Tc00.1047053508207.70 Adenine phosphoribosyltransferase, putative in Trypanosoma cruzi

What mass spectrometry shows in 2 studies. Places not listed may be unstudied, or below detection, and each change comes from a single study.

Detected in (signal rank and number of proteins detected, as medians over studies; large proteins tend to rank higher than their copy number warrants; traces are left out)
- cultured cells  #760 of 1900 (1 study)
- cultured cells  #1300 of 1900 (1 study)
- epimastigotes  #4600 of 7500 (1 study)